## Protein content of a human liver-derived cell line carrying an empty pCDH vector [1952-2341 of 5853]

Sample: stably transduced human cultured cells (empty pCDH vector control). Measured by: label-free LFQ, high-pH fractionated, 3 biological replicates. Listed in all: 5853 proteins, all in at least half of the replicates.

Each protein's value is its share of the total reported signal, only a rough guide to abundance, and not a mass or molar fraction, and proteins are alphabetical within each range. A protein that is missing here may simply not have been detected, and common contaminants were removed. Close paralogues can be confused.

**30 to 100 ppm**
Gene name	Protein name
ABCB7	Iron-sulfur clusters transporter ABCB7, mitochondrial
ABHD10	Palmitoyl-protein thioesterase ABHD10, mitochondrial
ABHD14B	Putative protein-lysine deacylase ABHD14B
ACSF2	Medium-chain acyl-CoA ligase ACSF2, mitochondrial
ACY1	Aminoacylase-1
ADISSP	Adipose-secreted signaling protein
ADNP	Activity-dependent neuroprotector homeobox protein
ADPGK	ADP-dependent glucokinase
ADRM1	Proteasomal ubiquitin receptor ADRM1
AGK	Acylglycerol kinase, mitochondrial
AGT	Angiotensinogen
AHCTF1	Protein ELYS
AK1	Adenylate kinase isoenzyme 1
AKR1C2	Aldo-keto reductase family 1 member C2
ALDH5A1	Succinate-semialdehyde dehydrogenase, mitochondrial
ALG1	Chitobiosyldiphosphodolichol beta-mannosyltransferase
APOOL	MICOS complex subunit MIC27
AQR	RNA helicase aquarius
ARF5	ADP-ribosylation factor 5
ARG2	Arginase-2, mitochondrial
ARHGAP29	Rho GTPase-activating protein 29
ARID1A	AT-rich interactive domain-containing protein 1A
ARIH1	E3 ubiquitin-protein ligase ARIH1
ARIH2	E3 ubiquitin-protein ligase ARIH2
ARPC3	Actin-related protein 2/3 complex subunit 3
ASCC3	Activating signal cointegrator 1 complex subunit 3
ATG3	Ubiquitin-like-conjugating enzyme ATG3
ATL2	Atlastin-2
ATP6V1D	V-type proton ATPase subunit D
ATP6V1H	V-type proton ATPase subunit H
ATRX	Transcriptional regulator ATRX
AURKA	Aurora kinase A
BAG3	BAG family molecular chaperone regulator 3
BIRC6	Dual E2 ubiquitin-conjugating enzyme/E3 ubiquitin-protein ligase BIRC6
BMS1	Ribosome biogenesis protein BMS1 homolog
BOD1L1	Biorientation of chromosomes in cell division protein 1-like 1
BPNT2	Golgi-resident adenosine 3',5'-bisphosphate 3'-phosphatase
BRD4	Bromodomain-containing protein 4
BRI3BP	BRI3-binding protein
CASK	Peripheral plasma membrane protein CASK
CCDC124	Coiled-coil domain-containing protein 124
CCS	Copper chaperone for superoxide dismutase
CD109	CD109 antigen
CD59	CD59 glycoprotein
CDC16	Cell division cycle protein 16 homolog
CDC40	Pre-mRNA-processing factor 17
CDH2	Cadherin-2
CDK5	Cyclin-dependent kinase 5
CDK5RAP3	CDK5 regulatory subunit-associated protein 3
CHP1	Calcineurin B homologous protein 1
CLDN1	Claudin-1
CLGN	Calmegin
CLNS1A	Methylosome subunit pICln
CLTB	Clathrin light chain B
CMC1	COX assembly mitochondrial protein homolog
COA3	Cytochrome c oxidase assembly factor 3 homolog, mitochondrial
COA4	Cytochrome c oxidase assembly factor 4 homolog, mitochondrial
COA6	Cytochrome c oxidase assembly factor 6 homolog
COASY	Bifunctional coenzyme A synthase
COG2	Conserved oligomeric Golgi complex subunit 2
COG3	Conserved oligomeric Golgi complex subunit 3
COG4	Conserved oligomeric Golgi complex subunit 4
COG5	Conserved oligomeric Golgi complex subunit 5
COPS7A	COP9 signalosome complex subunit 7a
COPS8	COP9 signalosome complex subunit 8
COX17	Cytochrome c oxidase copper chaperone
CP	Ceruloplasmin
CPSF1	Cleavage and polyadenylation specificity factor subunit 1
CPSF2	Cleavage and polyadenylation specificity factor subunit 2
CPSF3	Cleavage and polyadenylation specificity factor subunit 3
CSRP2	Cysteine and glycine-rich protein 2
CTBP1	C-terminal-binding protein 1
CUL5	Cullin-5
CYB5R1	NADH-cytochrome b5 reductase 1
CYP51A1	Lanosterol 14-alpha demethylase
DBT	Lipoamide acyltransferase component of branched-chain alpha-keto acid dehydrogenase complex, mitochondrial
DCTN4	Dynactin subunit 4
DDX41	Probable ATP-dependent RNA helicase DDX41
DDX54	ATP-dependent RNA helicase DDX54
DERA	Deoxyribose-phosphate aldolase
DHRS7	Dehydrogenase/reductase SDR family member 7
DHX16	Pre-mRNA-splicing factor ATP-dependent RNA helicase DHX16
DHX29	ATP-dependent RNA helicase DHX29
DHX36	ATP-dependent DNA/RNA helicase DHX36
DHX38	Pre-mRNA-splicing factor ATP-dependent RNA helicase PRP16
DIS3L2	DIS3-like exonuclease 2
DLG1	Disks large homolog 1
DPM1	Dolichol-phosphate mannosyltransferase subunit 1
DPM3	Dolichol-phosphate mannosyltransferase subunit 3
DPP9	Dipeptidyl peptidase 9
DYM	Dymeclin
DYNLT1	Dynein light chain Tctex-type 1
EFHD2	EF-hand domain-containing protein D2
EIF2B2	Translation initiation factor eIF2B subunit beta
EIF2B3	Translation initiation factor eIF2B subunit gamma
EIF4G3	Eukaryotic translation initiation factor 4 gamma 3
EMC3	ER membrane protein complex subunit 3
EMC7	Endoplasmic reticulum membrane protein complex subunit 7
ENAH	Protein enabled homolog
EPS15L1	Epidermal growth factor receptor substrate 15-like 1
ERCC6L	DNA excision repair protein ERCC-6-like
ERLEC1	Endoplasmic reticulum lectin 1
ETFDH	Electron transfer flavoprotein-ubiquinone oxidoreductase, mitochondrial
EXOC7	Exocyst complex component 7
EXOSC5	Exosome complex component RRP46
EXOSC7	Exosome complex component RRP42
EXOSC9	Exosome complex component RRP45
F11R	Junctional adhesion molecule A
FAM107B	Protein FAM107B
FAM114A1	Protein NOXP20
FAM91A1	Protein FAM91A1
FKBP11	Peptidyl-prolyl cis-trans isomerase FKBP11
FKBP5	Peptidyl-prolyl cis-trans isomerase FKBP5
FKBP8	Peptidyl-prolyl cis-trans isomerase FKBP8
FKBP9	Peptidyl-prolyl cis-trans isomerase FKBP9
FLNB	Filamin-B
FNTB	Protein farnesyltransferase subunit beta
FPGT	Fucose-1-phosphate guanylyltransferase
FXR2	RNA-binding protein FXR2
GAA	Lysosomal alpha-glucosidase
GAK	Cyclin-G-associated kinase
GALK1	Galactokinase
GBA1	Lysosomal acid glucosylceramidase
GIPC1	PDZ domain-containing protein GIPC1
GLA	Alpha-galactosidase A
GLUD2	Glutamate dehydrogenase 2, mitochondrial
GLUL	Glutamine synthetase
GMPPA	Mannose-1-phosphate guanylyltransferase regulatory subunit alpha
GPHN	Gephyrin
GPKOW	G-patch domain and KOW motifs-containing protein
GTF2F2	General transcription factor IIF subunit 2
GTF3C4	General transcription factor 3C polypeptide 4
HARS2	Histidine--tRNA ligase, mitochondrial
HEBP1	Heme-binding protein 1
HELLS	Lymphoid-specific helicase
HERC4	Probable E3 ubiquitin-protein ligase HERC4
HKDC1	Hexokinase HKDC1
HMGB3	High mobility group protein B3
HNRNPLL	Heterogeneous nuclear ribonucleoprotein L-like
HSBP1	Heat shock factor-binding protein 1
HSPA1L	Heat shock 70 kDa protein 1-like
HSPBP1	Hsp70-binding protein 1
IER3IP1	Immediate early response 3-interacting protein 1
IGSF8	Immunoglobulin superfamily member 8
INF2	Inverted formin-2
INPPL1	Phosphatidylinositol 3,4,5-trisphosphate 5-phosphatase 2
IPO11	Importin-11
IREB2	Iron-responsive element-binding protein 2
IRGQ	Immunity-related GTPase family Q protein
ISOC1	Isochorismatase domain-containing protein 1
ITGB4	Integrin beta-4
ITGB5	Integrin beta-5
ITPR3	Inositol 1,4,5-trisphosphate-gated calcium channel ITPR3
IVD	Isovaleryl-CoA dehydrogenase, mitochondrial
IWS1	Protein IWS1 homolog
KDM1A	Lysine-specific histone demethylase 1A
KIFBP	KIF-binding protein
KIFC1	Kinesin-like protein KIFC1
KNTC1	Kinetochore-associated protein 1
LAMP1	Lysosome-associated membrane glycoprotein 1
LAMTOR1	Ragulator complex protein LAMTOR1
LANCL2	LanC-like protein 2
LDLR	Low-density lipoprotein receptor
LGMN	Legumain
LRPAP1	Alpha-2-macroglobulin receptor-associated protein
LSM14B	Protein LSM14 homolog B
LSM3	U6 snRNA-associated Sm-like protein LSm3
LSS	Lanosterol synthase
MAIP1	m-AAA protease-interacting protein 1, mitochondrial
MALT1	Mucosa-associated lymphoid tissue lymphoma translocation protein 1
MAN1A1	Mannosyl-oligosaccharide 1,2-alpha-mannosidase IA
MAP2K4	Dual specificity mitogen-activated protein kinase kinase 4
MAP4K4	Mitogen-activated protein kinase kinase kinase kinase 4
MCMBP	Mini-chromosome maintenance complex-binding protein
ME1	NADP-dependent malic enzyme
MGME1	Mitochondrial genome maintenance exonuclease 1
MGST2	Microsomal glutathione S-transferase 2
MGST3	Glutathione S-transferase 3, mitochondrial
MINPP1	Multiple inositol polyphosphate phosphatase 1
MISP	Mitotic interactor and substrate of PLK1
MLH1	DNA mismatch repair protein Mlh1
MPHOSPH10	U3 small nucleolar ribonucleoprotein protein MPP10
MRPL3	Large ribosomal subunit protein uL3m
MRPL39	Large ribosomal subunit protein mL39
MRPL4	Large ribosomal subunit protein uL4m
MRPL40	Large ribosomal subunit protein mL40
MRPL44	Large ribosomal subunit protein mL44
MRPL46	Large ribosomal subunit protein mL46
MRPL49	Large ribosomal subunit protein mL49
MRPL50	Large ribosomal subunit protein mL50
MRPS23	Small ribosomal subunit protein mS23
MRPS30	Large ribosomal subunit protein mL65
MTHFD2	Bifunctional methylenetetrahydrofolate dehydrogenase/cyclohydrolase, mitochondrial
MUC13	Mucin-13
MYO18A	Unconventional myosin-XVIIIa
NAGK	N-acetyl-D-glucosamine kinase
NDUFA10	NADH dehydrogenase [ubiquinone] 1 alpha subcomplex subunit 10, mitochondrial
NDUFA12	NADH dehydrogenase [ubiquinone] 1 alpha subcomplex subunit 12
NDUFA13	NADH dehydrogenase [ubiquinone] 1 alpha subcomplex subunit 13
NDUFA9	NADH dehydrogenase [ubiquinone] 1 alpha subcomplex subunit 9, mitochondrial
NDUFB9	NADH dehydrogenase [ubiquinone] 1 beta subcomplex subunit 9
NDUFS8	NADH dehydrogenase [ubiquinone] iron-sulfur protein 8, mitochondrial
NFXL1	NF-X1-type zinc finger protein NFXL1
NHERF2	Na(+)/H(+) exchange regulatory cofactor NHE-RF2
NHLRC2	NHL repeat-containing protein 2
NIF3L1	NIF3-like protein 1
NIP7	60S ribosome subunit biogenesis protein NIP7 homolog
NIPSNAP2	Protein NipSnap homolog 2
NLE1	Notchless protein homolog 1
NMD3	60S ribosomal export protein NMD3
NME3	Nucleoside diphosphate kinase 3
NOB1	RNA-binding protein NOB1
NOC2L	Nucleolar complex protein 2 homolog
NOC3L	Nucleolar complex protein 3 homolog
NR2C2AP	Nuclear receptor 2C2-associated protein
NRBP1	Nuclear receptor-binding protein
NTMT1	N-terminal Xaa-Pro-Lys N-methyltransferase 1
NTPCR	Cancer-related nucleoside-triphosphatase
NUBP1	Cytosolic Fe-S cluster assembly factor NUBP1
NUDCD2	NudC domain-containing protein 2
NUDT1	Oxidized purine nucleoside triphosphate hydrolase
NUDT4/NUDT4B	Diphosphoinositol polyphosphate phosphohydrolase 2
NUP188	Nucleoporin NUP188
NXN	Nucleoredoxin
OGFR	Opioid growth factor receptor
PAF1	RNA polymerase II-associated factor 1 homolog
PAIP1	Polyadenylate-binding protein-interacting protein 1
PAPSS1	Bifunctional 3'-phosphoadenosine 5'-phosphosulfate synthase 1
PARN	Poly(A)-specific ribonuclease PARN
PARP4	Protein mono-ADP-ribosyltransferase PARP4
PAWR	PRKC apoptosis WT1 regulator protein
PBXIP1	Pre-B-cell leukemia transcription factor-interacting protein 1
PDHX	Pyruvate dehydrogenase protein X component, mitochondrial
PIGT	GPI-anchor transamidase component PIGT
PLCB3	1-phosphatidylinositol 4,5-bisphosphate phosphodiesterase beta-3
POGLUT2	Protein O-glucosyltransferase 2
POGLUT3	Protein O-glucosyltransferase 3
POLA1	DNA polymerase alpha catalytic subunit
POLA2	DNA polymerase alpha subunit B
POLD2	DNA polymerase delta subunit 2
POLDIP2	Polymerase delta-interacting protein 2
POLR3A	DNA-directed RNA polymerase III subunit RPC1
PPIF	Peptidyl-prolyl cis-trans isomerase F, mitochondrial
PPIG	Peptidyl-prolyl cis-trans isomerase G
PPIL4	Peptidyl-prolyl cis-trans isomerase-like 4
PPP1CB	Serine/threonine-protein phosphatase PP1-beta catalytic subunit
PPP1R8	Nuclear inhibitor of protein phosphatase 1
PPP2R2A	Serine/threonine-protein phosphatase 2A 55 kDa regulatory subunit B alpha isoform
PPP4R1	Serine/threonine-protein phosphatase 4 regulatory subunit 1
PPP4R2	Serine/threonine-protein phosphatase 4 regulatory subunit 2
PRCP	Lysosomal Pro-X carboxypeptidase
PRIM1	DNA primase small subunit
PRIM2	DNA primase large subunit
PRKACA	cAMP-dependent protein kinase catalytic subunit alpha
PRMT3	Protein arginine N-methyltransferase 3
PRP4K	Serine/threonine-protein kinase PRP4 homolog
PRPF3	U4/U6 small nuclear ribonucleoprotein Prp3
PRPS2	Ribose-phosphate pyrophosphokinase 2
PRPSAP1	Phosphoribosyl pyrophosphate synthase-associated protein 1
PRPSAP2	Phosphoribosyl pyrophosphate synthase-associated protein 2
PSIP1	PC4 and SFRS1-interacting protein
PSME4	Proteasome activator complex subunit 4
PTBP3	Polypyrimidine tract-binding protein 3
PTRHD1	Putative peptidyl-tRNA hydrolase PTRHD1
PUM3	Pumilio homolog 3
PUS7	Pseudouridylate synthase 7 homolog
PWP2	Periodic tryptophan protein 2 homolog
RAB13	Ras-related protein Rab-13
RAB8A	Ras-related protein Rab-8A
RALA	Ras-related protein Ral-A
RALB	Ras-related protein Ral-B
RBM10	RNA-binding protein 10
RBM17	Splicing factor 45
RBM22	Pre-mRNA-splicing factor RBM22
RBM26	RNA-binding protein 26
RBM47	RNA-binding protein 47
RCOR1	REST corepressor 1
RELA	Transcription factor p65
RELCH	RAB11-binding protein RELCH
RHOG	Rho-related GTP-binding protein RhoG
RIDA	2-iminobutanoate/2-iminopropanoate deaminase
RIF1	Telomere-associated protein RIF1
RING1	E3 ubiquitin-protein ligase RING1
RLF	Zinc finger protein Rlf
RNASET2	Ribonuclease T2
RNF20	E3 ubiquitin-protein ligase BRE1A
RNF213	E3 ubiquitin-protein ligase RNF213
RNF40	E3 ubiquitin-protein ligase BRE1B
ROBO1	Roundabout homolog 1
ROCK1	Rho-associated protein kinase 1
RPA3	Replication protein A 14 kDa subunit
RPAP3	RNA polymerase II-associated protein 3
RPE	Ribulose-phosphate 3-epimerase
RPP30	Ribonuclease P protein subunit p30
RRM2	Ribonucleoside-diphosphate reductase subunit M2
RRP9	U3 small nucleolar RNA-interacting protein 2
RSF1	Remodeling and spacing factor 1
RSU1	Ras suppressor protein 1
RTN4IP1	NAD(P)H oxidoreductase RTN4IP1, mitochondrial
SARM1	NAD(+) hydrolase SARM1
SCAMP1	Secretory carrier-associated membrane protein 1
SCAPER	S phase cyclin A-associated protein in the endoplasmic reticulum
SCARB2	Lysosome membrane protein 2
SCYL1	N-terminal kinase-like protein
SCYL2	SCY1-like protein 2
SDSL	Serine dehydratase-like
SEC11A	Signal peptidase complex catalytic subunit SEC11A
SEC61B	Protein transport protein Sec61 subunit beta
SENP8	Sentrin-specific protease 8
SEPHS1	Selenide, water dikinase 1
SEPHS2	Selenide, water dikinase 2
SEPTIN10	Septin-10
SERPINB9	Serpin B9
SF3B4	Splicing factor 3B subunit 4
SHMT1	Serine hydroxymethyltransferase, cytosolic
SIN3A	Paired amphipathic helix protein Sin3a
SKIC2	Superkiller complex protein 2
SKIC3	Superkiller complex protein 3
SLC25A10	Mitochondrial dicarboxylate carrier
SLC30A7	Zinc transporter 7
SLC35B2	Adenosine 3'-phospho 5'-phosphosulfate transporter 1
SLC4A2	Anion exchange protein 2
SMAP	Small acidic protein
SMARCE1	SWI/SNF-related matrix-associated actin-dependent regulator of chromatin subfamily E member 1
SMNDC1	Survival of motor neuron-related-splicing factor 30
SNRPE	Small nuclear ribonucleoprotein E
SNX12	Sorting nexin-12
SNX9	Sorting nexin-9
SOAT1	Sterol O-acyltransferase 1
SORBS1	Sorbin and SH3 domain-containing protein 1
SP1	Transcription factor Sp1
SPAG1	Sperm-associated antigen 1
SPATS2L	SPATS2-like protein
SPC24	Kinetochore protein Spc24
SRPK1	SRSF protein kinase 1
SRSF4	Serine/arginine-rich splicing factor 4
STAM	Signal transducing adapter molecule 1
STIM1	Stromal interaction molecule 1
STK4	Serine/threonine-protein kinase 4
STOM	Stomatin
STRN3	Striatin-3
STUB1	E3 ubiquitin-protein ligase CHIP
STX12	Syntaxin-12
STX5	Syntaxin-5
STXBP3	Syntaxin-binding protein 3
SUMO2	Small ubiquitin-related modifier 2
SUZ12	Polycomb protein SUZ12
TAB1	TGF-beta-activated kinase 1 and MAP3K7-binding protein 1
TACO1	Translational activator of cytochrome c oxidase 1
TBC1D15	TBC1 domain family member 15
TESC	Calcineurin B homologous protein 3
TFB2M	Dimethyladenosine transferase 2, mitochondrial
THOC5	THO complex subunit 5
THOC6	THO complex subunit 6
TIMM8B	Mitochondrial import inner membrane translocase subunit Tim8 B
TM9SF3	Transmembrane 9 superfamily member 3
TMT1A	Thiol S-methyltransferase TMT1A
TOMM34	Mitochondrial import receptor subunit TOM34
TOMM6	Mitochondrial import receptor subunit TOM6 homolog
TRIP13	Pachytene checkpoint protein 2 homolog
TRIT1	tRNA dimethylallyltransferase
TRMT61A	tRNA (adenine(58)-N(1))-methyltransferase catalytic subunit TRMT61A
TUBB4A	Tubulin beta-4A chain
TXNRD2	Thioredoxin reductase 2, mitochondrial
UBE2O	(E3-independent) E2 ubiquitin-conjugating enzyme
UBE3A	Ubiquitin-protein ligase E3A
UBE4A	Ubiquitin conjugation factor E4 A
UBXN7	UBX domain-containing protein 7
UQCRB	Cytochrome b-c1 complex subunit 7
UTP15	U3 small nucleolar RNA-associated protein 15 homolog
UTP18	U3 small nucleolar RNA-associated protein 18 homolog
UTP4	U3 small nucleolar RNA-associated protein 4 homolog
VPS36	Vacuolar protein-sorting-associated protein 36
VPS4A	Vacuolar protein sorting-associated protein 4A
VPS4B	Vacuolar protein sorting-associated protein 4B
WAPL	Wings apart-like protein homolog
WASHC5	WASH complex subunit 5
WDR11	WD repeat-containing protein 11
WDR18	WD repeat-containing protein 18
WDR55	WD repeat-containing protein 55
WDR82	WD repeat-containing protein 82
YME1L1	ATP-dependent zinc metalloprotease YME1L1
YTHDF2	YTH domain-containing family protein 2
YY1	Transcriptional repressor protein YY1
ZC3H4	Zinc finger CCCH domain-containing protein 4
ZFYVE16	Zinc finger FYVE domain-containing protein 16
ZMYM3	Zinc finger MYM-type protein 3
ZNF207	BUB3-interacting and GLEBS motif-containing protein ZNF207
ZNF638	Zinc finger protein 638
ZNRD2	Protein ZNRD2